# Wild-type Arabidopsis thaliana leaves after 8 h of high light compared with normal light

Wild-type Col-0 plants grown in short days at about 75 µmol photons m⁻² s⁻¹ were moved to about 750 µmol photons m⁻² s⁻¹ for 8 h, starting 1 h after lights-on, and compared with leaves sampled just before the shift. Because the control was harvested early in the day and the treated leaves 8 h later, part of any difference may reflect the daily clock rather than light intensity.

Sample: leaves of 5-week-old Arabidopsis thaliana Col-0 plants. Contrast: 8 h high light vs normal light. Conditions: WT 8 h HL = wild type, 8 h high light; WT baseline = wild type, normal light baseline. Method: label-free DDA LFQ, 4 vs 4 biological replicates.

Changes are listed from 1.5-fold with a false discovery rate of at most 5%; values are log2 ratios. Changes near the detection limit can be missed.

Of 3063 proteins tested, 138 were higher and 91 lower in “WT 8 h HL” than in “WT baseline”.

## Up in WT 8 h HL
Vegetative storage protein 1 (VSP1) [O49195]: +3.7, q=0.006; Naringenin,2-oxoglutarate 3-dioxygenase (F3H) [Q9S818]: +3.3, q=0.03; AT4G17720: +3.0, q=0.04; AT1G06460: +2.4, q=0.003; Thioredoxin-like 2-2, chloroplastic (At4g29670) [Q8LCT3]: +2.4, q=0.003; Glucan endo-1,3-beta-glucosidase, acidic isoform (BG2) [P33157]: +2.3, q=0.03; TSK-associating protein 1 (TSA1) [F4ICX9]: +2.3, q=0.02; TSA1-like protein (NAI2) [Q9LSB4]: +2.1, q=0.05; Inositol-3-phosphate synthase isozyme 1 (IPS1) [P42801]: +2.0, q=0.02; Cysteine-rich and transmembrane domain-containing protein PCC1 (PCC1/CYSTM8) [Q94C26]: +1.9, q=0.006; Probable 3-beta-hydroxysteroid-Delta(8),Delta(7)-isomerase (At1g20050) [O48962]: +1.8, q=0.03; Trifunctional UDP-glucose 4,6-dehydratase/UDP-4-keto-6-deoxy-D-glucose 3,5-epimerase/UDP-4-keto-L-rhamnose-reductase RHM1 (RHM1) [Q9SYM5]: +1.8, q=0.02; Heat shock 70 kDa protein 4 (HSP70-4) [Q9LHA8]: +1.7, q=0.03; Protein ACTIVITY OF BC1 COMPLEX KINASE 3, chloroplastic (ABC1K3) [Q9MA15]: +1.6, q=0.03; Vacuolar-sorting receptor 1 (VSR1) [P93026]: +1.6, q=0.01; Cytochrome P450 83B1 (CYP83B1) [O65782]: +1.6, q=0.03; Large ribosomal subunit protein eL34y (RPL34B) [Q9FE65]: +1.6, q=0.003; Putative cysteine-rich receptor-like protein kinase 9 (CRK9) [O65469]: +1.6, q=0.02; Acyl-CoA-binding domain-containing protein 6 (ACBP6) [P57752]: +1.5, q=0.04; Reticulon-like protein B2 (RTNLB2) [Q9SUT9]: +1.5, q=0.02; Cell wall integrity/stress response component (At5g66090) [AT5G66090]: +1.5, q=0.01; 14-3-3-like protein G-BOX factor 14 kappa (GRF8) [P48348]: +1.4, q=0.02; Farnesoic acid carboxyl-O-methyltransferase (FAMT) [Q9FYC4]: +1.4, q=0.03; 26S proteasome non-ATPase regulatory subunit 12 homolog A (RPN5A/RPN5B) [Q9FIB6]: +1.4, q=0.03; Histone H3.1 (HTR2/At1g13370/At5g65350/…) [P59226]: +1.4, q=0.006.
Small nuclear ribonucleoprotein SmD3b (SMD3B/SMD3A/At1g20600) [Q9LM92]: +1.4, q=0.01; 12-oxophytodienoate reductase 3 (OPR3) [Q9FUP0]: +1.4, q=0.04; Peroxisomal acyl-coenzyme A oxidase 1 (ACX1) [O65202]: +1.4, q=0.04; Large ribosomal subunit protein eL20x (RPL18AC) [Q9LUD4]: +1.3, q=0.006; Cinnamoyl-CoA reductase 1 (CCR1) [Q9S9N9]: +1.3, q=0.003; Flavonol 7-O-rhamnosyltransferase (UGT89C1) [Q9LNE6]: +1.3, q=0.008; Cyclase-like protein 1 (CYCLASE1) [Q93V74]: +1.3, q=0.03; Glutathione S-transferase U18 (GSTU18) [Q9FUS9]: +1.2, q=0.03; Phosphatidylinositol-specific phospholipase C X domain-containing protein (At4g34920) [AT4G34920]: +1.2, q=0.006; Uridylate kinase PUMPKIN, chloroplastic (PUMPKIN) [Q9LSA9]: +1.2, q=0.03; UDP-glycosyltransferase 79B2 (UGT79B2) [Q9T080]: +1.2, q=0.04; Large ribosomal subunit protein uL30x (RPL7C) [P60039]: +1.2, q=0.005; Ubiquitin-fold modifier 1 (At1g77710) [Q9CA23]: +1.2, q=0.02; Uncharacterized protein At1g05320 (At1g05320) [AT1G05320]: +1.2, q=0.01; Aquaporin TIP1-2 (TIP1-2) [Q41963]: +1.2, q=0.02; Syntaxin-121 (SYP121) [Q9ZSD4]: +1.2, q=0.02; Phosphoethanolamine N-methyltransferase 3 (NMT3) [Q9C6B9]: +1.2, q=0.02; Dihomomethionine N-hydroxylase (CYP79F1) [Q949U1]: +1.2, q=0.008; Eukaryotic translation initiation factor 4E-1 (EIF4E1) [O23252]: +1.2, q=0.05; Protease Do-like 8, chloroplastic (DEGP8) [Q9LU10]: +1.2, q=0.02; Vesicle-associated protein 1-1 (PVA11) [Q8VZ95]: +1.2, q=0.03; Serine/threonine-protein kinase VIK (VIK) [Q9XI87]: +1.2, q=0.02; Cytochrome P450 83A1 (CYP83A1) [P48421]: +1.1, q=0.006; Expressed protein (At2g36145) [AT2G36145]: +1.1, q=0.01; Uncharacterized aarF domain-containing protein kinase At5g05200, chloroplastic (At5g05200) [Q9ASX5]: +1.1, q=0.03.
Protein disulfide isomerase-like 1-3 (PDIL1-3) [Q8VX13]: +1.1, q=0.03; Probable transcriptional regulatory protein At2g25830 (At2g25830) [O82314]: +1.1, q=0.008; Methionine aminotransferase BCAT4 (BCAT4) [Q9LE06]: +1.1, q=0.006; Large ribosomal subunit protein bL20c (rpl20) [P56794]: +1.1, q=0.01; AP-4 complex subunit mu (AP4M) [Q9SB50]: +1.1, q=0.03; Glutathione S-transferase U13 (GSTU13) [Q9FUS6]: +1.1, q=0.03; Large ribosomal subunit protein uL2x (RPL8C) [Q42064]: +1.1, q=0.03; Uncharacterized protein At5g57345 (At5g57345) [AT5G57345]: +1.1, q=0.03; Expressed protein (At2g44870) [AT2G44870]: +1.0, q=0.02; Chlorophyllase-1 (CLH1) [O22527]: +1.0, q=0.04; Small ribosomal subunit protein eS27w (RPS27D) [Q8L953]: +1.0, q=0.02; Protein HOTHEAD (HTH) [Q9S746]: +1.0, q=0.03; Glutathione S-transferase F9 (GSTF9) [O80852]: +1.0, q=0.003; Serine/threonine-protein kinase STY17 (STY17/STY46) [Q8RWL6]: +1.0, q=0.01; Small ribosomal subunit protein eS26x (RPS26C) [Q9LYK9]: +1.0, q=0.007; Small ribosomal subunit protein uS5y/uS5u/uS5v (RPS2B/RPS2A) [Q93VB8]: +1.0, q=0.006; Photosystem I reaction center subunit V, chloroplastic (PSAG) [Q9S7N7]: +1.0, q=0.02; Large ribosomal subunit protein cL37 (PSRP5) [Q9LER7]: +1.0, q=0.006; Granule-bound starch synthase 1, chloroplastic/amyloplastic (GBSS1) [Q9MAQ0]: +0.9, q=0.01; Small ribosomal subunit protein uS9c (RPS9) [Q9XJ27]: +0.9, q=0.02; Peroxidase 34 (PER34) [Q9SMU8]: +0.9, q=0.02; Cytosolic sulfotransferase 18 (SOT18) [Q9C9C9]: +0.9, q=0.03; Tropinone reductase homolog At2g29340 (At2g29340) [F4IKM1]: +0.9, q=0.01; Probable inactive shikimate kinase like 2, chloroplastic (SKL2) [O82290]: +0.9, q=0.01; Large ribosomal subunit protein eL18x (RPL18C) [Q940B0]: +0.9, q=0.02.
Alpha-soluble NSF attachment protein 2 (ASNAP2) [Q9SPE6]: +0.9, q=0.01; S-alkyl-thiohydroximate lyase SUR1 (SUR1) [Q9SIV0]: +0.9, q=0.006; AT4g39150/T22F8_50 (At4g39150) [AT4G39150]: +0.8, q=0.03; Chlorophyll a-b binding protein 3, chloroplastic (LHCB3) [Q9S7M0]: +0.8, q=0.02; Phospho-2-dehydro-3-deoxyheptonate aldolase 1, chloroplastic (DHS1) [P29976]: +0.8, q=0.01; Large ribosomal subunit protein eL14y (RPL14B) [Q9T043]: +0.8, q=0.006; Cytochrome c1 1, heme protein, mitochondrial (CYC1-1) [Q9LK29]: +0.8, q=0.04; Uncharacterized protein At4g31340 (At4g31340) [AT4G31340]: +0.8, q=0.03; Large ribosomal subunit protein uL24c (RPL24) [P92959]: +0.8, q=0.006; Large ribosomal subunit protein uL30y (RPL7B) [P60040]: +0.8, q=0.006; Glutathione S-transferase U17 (GSTU17) [Q9FUS8]: +0.8, q=0.01; Probable plastid-lipid-associated protein 1, chloroplastic (PAP1) [O81439]: +0.8, q=0.02; 26S proteasome non-ATPase regulatory subunit 6 homolog (RPN7) [Q93Y35]: +0.8, q=0.02; L-ascorbate peroxidase 1, cytosolic (APX1) [Q05431]: +0.8, q=0.03; 3-ketoacyl-CoA thiolase 5, peroxisomal (KAT5) [Q570C8]: +0.8, q=0.04; At1g04040/F21M11_2 (At1g04040) [AT1G04040]: +0.8, q=0.04; Peroxidase 42 (PER42) [Q9SB81]: +0.8, q=0.04; Annexin D4 (ANN4) [Q9ZVJ6]: +0.8, q=0.03; (thale cress) hypothetical protein (At4g29480) [AT4G29480]: +0.8, q=0.04; Large ribosomal subunit protein eL28y (RPL28C) [Q9M0E2]: +0.8, q=0.02; Large ribosomal subunit protein bL17c (RPL17) [Q9M385]: +0.7, q=0.01; Small ribosomal subunit protein bS18c (rps18) [P56807]: +0.7, q=0.01; Protein STRICTOSIDINE SYNTHASE-LIKE 9 (SSL9) [Q9M1J6]: +0.7, q=0.04; Cytosolic sulfotransferase 16 (SOT16) [Q9C9D0]: +0.7, q=0.05; AT1G74730: +0.7, q=0.01.
Probable glutathione peroxidase 2 (GPX2) [O04922]: +0.7, q=0.01; Small ribosomal subunit protein uS2c (rps2) [P56797]: +0.7, q=0.006; Glutathione S-transferase U5 (GSTU5) [P46421]: +0.7, q=0.01; Expressed protein (At2g03510) [AT2G03510]: +0.7, q=0.04; Large ribosomal subunit protein uL13w (RPL13AD) [Q9FKC0]: +0.7, q=0.03; Ran-binding protein 1 homolog c (RANBP1C) [P92985]: +0.7, q=0.04; Small ribosomal subunit protein uS4c (rps4) [P56799]: +0.7, q=0.03; Photosystem I assembly factor PSA3, chloroplastic (PSA3) [Q9M3C6]: +0.7, q=0.04; Small ribosomal subunit protein uS15y (RPS13B) [P59224]: +0.7, q=0.04; Flavone 3'-O-methyltransferase 1 (OMT1) [Q9FK25]: +0.7, q=0.03; Cytochrome b6-f complex iron-sulfur subunit, chloroplastic (petC) [Q9ZR03]: +0.7, q=0.02; At3g05625 (At3g05625) [AT3G05625]: +0.7, q=0.04; Protein CDI (CDI) [Q9XIP8]: +0.7, q=0.04; Small ribosomal subunit protein uS13z/uS13y/uS13x (RPS18A) [P34788]: +0.7, q=0.008; Putative tubulin alpha-2/alpha-4 chain (At1g50010) [AT1G50010]: +0.7, q=0.008; Pyridoxal 5'-phosphate synthase subunit PDX1.3 (PDX13) [Q8L940]: +0.7, q=0.008; Glutathione S-transferase U19 (GSTU19) [Q9ZRW8]: +0.7, q=0.01; MLP-like protein 423 (MLP423) [Q93VR4]: +0.7, q=0.02; Eukaryotic translation initiation factor 3 subunit L (At5g25754) [AT5G25754]: +0.7, q=0.02; Germin-like protein subfamily 3 member 1 (GLP1) [P94040]: +0.6, q=0.006; AT5G13420: +0.6, q=0.05; UDP-glucose 6-dehydrogenase 3 (UGD3) [Q9LF33]: +0.6, q=0.03; Phosphomethylpyrimidine synthase, chloroplastic (THIC) [O82392]: +0.6, q=0.02; Peptidyl-prolyl cis-trans isomerase FKBP13, chloroplastic (FKBP13) [Q9SCY2]: +0.6, q=0.02; Small ribosomal subunit protein uS10z/uS10x (RPS20A) [P49200]: +0.6, q=0.03.

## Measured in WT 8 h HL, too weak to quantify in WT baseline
Chalcone synthase (CHS) [P13114]: 4/4 replicates; Phosphopantothenate--cysteine ligase 1 (PPCS1) [Q8GXR5]: 4/4 replicates; AT4G39040: 4/4 replicates; Probable xyloglucan endotransglucosylase/hydrolase protein 6 (XTH6) [Q8LF99]: 4/4 replicates; DNA gyrase subunit A, chloroplastic/mitochondrial (GYRA) [Q9CAF6]: 4/4 replicates; ATP synthase subunit a-2 (ATP6-2/ATP6-1) [P92547]: 4/4 replicates; Methyltransferase (At3g28460) [AT3G28460]: 4/4 replicates; Nudix hydrolase 19, chloroplastic (NUDT19) [Q94A82]: 4/4 replicates.
Vegetative storage protein 2 (VSP2) [O82122]: 4/4 replicates; AT3G07720: 4/4 replicates; Uncharacterized protein At2g03420 (At2g03420) [AT2G03420]: 4/4 replicates; NAP1-related protein 2 (NRP2) [Q8LC68]: 4/4 replicates; At5g24260 (At5g24260) [AT5G24260]: 4/4 replicates.

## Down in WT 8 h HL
Light-regulated protein 1, chloroplastic (LIR1) [Q96500]: -2.7, q=0.003; Ferredoxin-2, chloroplastic (FD2) [P16972]: -2.7, q=0.003; Photosystem I subunit O (PSAO) [Q949Q5]: -2.5, q=0.02; CASP-like protein 1E1 (At4g15630) [Q8L8Z1]: -2.2, q=0.02; Ferredoxin-1, chloroplastic (FD1) [O04090]: -1.7, q=0.006; UDP-glucuronic acid decarboxylase 3 (UXS3) [Q9FIE8]: -1.7, q=0.008; Dynamin-related protein 3A (DRP3A) [Q8S944]: -1.6, q=0.03; Aquaporin TIP2-1 (TIP2-1) [Q41951]: -1.5, q=0.02; Serine/threonine-protein kinase STN8, chloroplastic (STN8) [Q9LZV4]: -1.5, q=0.03; AP-1 complex subunit mu-2 (AP1M2) [O22715]: -1.4, q=0.03; Outer envelope protein 61 (OEP61) [B7ZWR6]: -1.4, q=0.03; Oxygen-evolving enhancer protein 2-1, chloroplastic (PSBP1) [Q42029]: -1.4, q=0.005; Dehydrin COR47 (COR47) [P31168]: -1.3, q=0.02; Putative kinesin light chain (At2g31240) [AT2G31240]: -1.3, q=0.008; Phosphatidylinositol 4-kinase alpha 1 (PI4KA1) [Q9SXA1]: -1.3, q=0.02; (thale cress) hypothetical protein (At2g25670) [AT2G25670]: -1.3, q=0.006; Large ribosomal subunit protein uL10y (RPP0B/RPP0A) [Q42112]: -1.2, q=0.05; AT5g66420/K1F13_7 (At5g66420) [AT5G66420]: -1.2, q=0.01; Glycine-rich RNA-binding protein RZ1A (RZ1A) [Q9LIN3]: -1.2, q=0.008; AT5G42070: -1.2, q=0.02; Low-temperature-induced 78 kDa protein (RD29A) [Q06738]: -1.1, q=0.006; Protein disulfide-isomerase LQY1, chloroplastic (LQY1) [Q8GSJ6]: -1.1, q=0.04; Protein CONSERVED ONLY IN THE GREEN LINEAGE 160, chloroplastic (CGL160) [O82279]: -1.1, q=0.02; S-adenosylmethionine synthase 2 (SAM2) [P17562]: -1.1, q=0.006; Thylakoid lumenal 19 kDa protein, chloroplastic (At3g63540) [P82658]: -1.1, q=0.005; Adenylate kinase 2, chloroplastic (At5g47840) [Q9FIJ7]: -1.1, q=0.006; RNA-binding protein CP31B, chloroplastic (CP31B) [Q9FGS0]: -1.1, q=0.01.
Methyl-CpG-binding domain-containing protein 10 (MBD10) [Q9XI36]: -1.1, q=0.03; Probable calcium-binding protein CML27 (CML27) [Q9LE22]: -1.1, q=0.007; 4-hydroxy-tetrahydrodipicolinate synthase 2, chloroplastic (DHDPS2) [Q9FVC8]: -1.1, q=0.04; NAD(P)H-quinone oxidoreductase subunit O, chloroplastic (ndhO) [Q9S829]: -1.1, q=0.02; Outer envelope protein 80, chloroplastic (OEP80) [Q9C5J8]: -1.0, q=0.05; At2g32600/T26B15.16 (At2g32600) [AT2G32600]: -1.0, q=0.05; RNA-binding protein CP29B, chloroplastic (CP29B) [Q9ZUU4]: -1.0, q=0.006; Uncharacterized protein (At3g05900) [AT3G05900]: -1.0, q=0.04; Glutamine-dependent NAD(+) synthetase (At1g55090) [Q9C723]: -1.0, q=0.03; F1N19.7 (At1g64500) [AT1G64500]: -1.0, q=0.04; AT5g14910/F2G14_30 (At5g14910) [AT5G14910]: -1.0, q=0.01; Golgi apparatus membrane protein-like protein ECHIDNA (ECH) [Q8LEK2]: -1.0, q=0.03; Adenine phosphoribosyltransferase 1, chloroplastic (APT1) [P31166]: -1.0, q=0.03; Gamma carbonic anhydrase 3, mitochondrial (GAMMACA3) [Q94AU7]: -1.0, q=0.03; 1-deoxy-D-xylulose-5-phosphate synthase, chloroplastic (DXS) [Q38854]: -0.9, q=0.05; Pectin acetylesterase 11 (PAE11) [Q9FH82]: -0.9, q=0.02; Eukaryotic translation initiation factor 5A-2 (ELF5A-2) [Q93VP3]: -0.9, q=0.008; Small nuclear ribonucleoprotein-associated protein (At5g44500) [AT5G44500]: -0.9, q=0.02; Alkaline/neutral invertase CINV1 (CINV1/CINV2) [Q9LQF2]: -0.9, q=0.04; Protein MAINTENANCE OF PSII UNDER HIGH LIGHT 1 (MPH1) [Q9FL44]: -0.9, q=0.008; Beta-glucosidase 42 (BGLU42) [Q9FIW4]: -0.9, q=0.02; 31 kDa ribonucleoprotein, chloroplastic (CP31A) [Q04836]: -0.9, q=0.007; Large ribosomal subunit protein bL35c (RPL35) [Q8VZ55]: -0.9, q=0.01; SufE-like protein 1, chloroplastic/mitochondrial (SUFE1) [Q84W65]: -0.8, q=0.02; Fasciclin-like arabinogalactan protein 2 (FLA2) [Q9SU13]: -0.8, q=0.01; Probable steroid-binding protein 3 (MP3) [Q9SK39]: -0.8, q=0.008; ATP-dependent Clp protease proteolytic subunit 4, chloroplastic (CLPP4) [Q94B60]: -0.8, q=0.04.
DEK domain-containing chromatin-associated protein 3 (DEK3) [Q9SUA1]: -0.8, q=0.05; 29 kDa ribonucleoprotein, chloroplastic (CP29A) [Q43349]: -0.8, q=0.04; Zinc finger FYVE domain protein (At2g25730) [AT2G25730]: -0.8, q=0.02; Carboxyl-terminal-processing peptidase 2, chloroplastic (CTPA2) [O23614]: -0.8, q=0.05; Expressed protein (At2g30930) [AT2G30930]: -0.8, q=0.006; ATP synthase subunit a, chloroplastic (atpI) [P56758]: -0.8, q=0.02; Coatomer subunit delta (At5g05010) [Q93Y22]: -0.7, q=0.01; Copper transport protein CCH (CCH) [O82089]: -0.7, q=0.006; AT5G37780: -0.7, q=0.02; Nodulin-related protein 2 (At1g13930) [Q9XI93]: -0.7, q=0.04; Calmodulin-6 (CAM6/CAM7) [Q03509]: -0.7, q=0.02; Early nodulin-like protein 15 (ENODL15) [Q9SZ51]: -0.7, q=0.02; Enoyl-[acyl-carrier-protein] reductase [NADH], chloroplastic (MOD1) [Q9SLA8]: -0.7, q=0.006; Patellin-1 (PATL1) [Q56WK6]: -0.7, q=0.02; Peptidyl-prolyl cis-trans isomerase CYP20-1 (CYP20-1) [Q9SP02]: -0.7, q=0.02; Uroporphyrinogen decarboxylase 1, chloroplastic (HEME1) [Q93ZB6]: -0.7, q=0.02; CWZF3/5/7 THD domain-containing protein (At1g02990) [AT1G02990]: -0.7, q=0.04; CBS domain-containing protein CBSX3, mitochondrial (CBSX3) [Q9LEV3]: -0.7, q=0.04; Plasma membrane-associated cation-binding protein 1 (PCAP1) [Q96262]: -0.7, q=0.03; Protein CURVATURE THYLAKOID 1D, chloroplastic (CURT1D) [Q8LDD3]: -0.7, q=0.04; AT5G35970 protein (At5g35970) [AT5G35970]: -0.7, q=0.01; Magnesium-chelatase subunit ChlH, chloroplastic (CHLH) [Q9FNB0]: -0.6, q=0.02; Peroxiredoxin-2F, mitochondrial (PRXIIF) [Q9M7T0]: -0.6, q=0.008; Early nodulin-like protein 14 (ENODL14) [Q9SK27]: -0.6, q=0.05; Glutamine synthetase cytosolic isozyme 1-2 (GLN1-2) [Q8LCE1]: -0.6, q=0.03; Translocase of chloroplast 159, chloroplastic (TOC159) [O81283]: -0.6, q=0.03; Phototropin-1 (PHOT1) [O48963]: -0.6, q=0.04.
Probable zinc metalloprotease EGY2, chloroplastic (EGY2) [Q9FFK3]: -0.6, q=0.01; At1g54500/F20D21_31 (At1g54500) [AT1G54500]: -0.6, q=0.03; 10 kDa chaperonin 2, chloroplastic (CPN10-2) [O80504]: -0.6, q=0.02; Photosystem II CP43 reaction center protein (psbC) [P56778]: -0.6, q=0.006; 3-oxoacyl-[acyl-carrier-protein] synthase I, chloroplastic (KAS1) [P52410]: -0.6, q=0.03; Polyadenylate-binding protein 4 (PAB4) [O22173]: -0.6, q=0.02; NAD-dependent malic enzyme 1, mitochondrial (NAD-ME1) [Q9SIU0]: -0.6, q=0.03; Geranylgeranyl diphosphate reductase, chloroplastic (CHLP) [Q9CA67]: -0.6, q=0.01; ATP-dependent zinc metalloprotease FTSH 2, chloroplastic (FTSH2) [O80860]: -0.6, q=0.006; Probable protein phosphatase 2C 26 (At2g30170) [O64730]: -0.6, q=0.04.

Jasmonate-responsive and jasmonate-synthesis proteins (VSP1, VSP2, OPR3, ACX1) and flavonoid enzymes (F3H, chalcone synthase) increase, typical of high-light stress. Ferredoxins 1 and 2 and PSI subunit O decrease. LIR1, COR47 and RD29A, which fall, are strongly clock-regulated, so their drop may partly reflect time of day.